## KIAA0513, KIAA0513 in Sus scrofa [A0A287A0F9]

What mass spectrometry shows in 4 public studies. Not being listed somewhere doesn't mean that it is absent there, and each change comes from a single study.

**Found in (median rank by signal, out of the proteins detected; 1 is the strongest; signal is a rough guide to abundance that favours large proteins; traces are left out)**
cerebral cortex — #1400 of 4600 (1 study)
caudate nucleus — #2100 of 5100 (1 study)
pituitary gland — #2600 of 6400 (1 study)
pancreatic ductal organoids — #4800 of 8300 (1 study)

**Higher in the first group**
longissimus dorsi muscle of large-body Lijiang pigs | 6 months vs 0 months old, large-body Lijiang pigs | 2.3-fold (n=3)
longissimus dorsi muscle of small-body Lijiang pigs | 6 months vs 0 months old, small-body Lijiang pigs | 1.9-fold (n=3)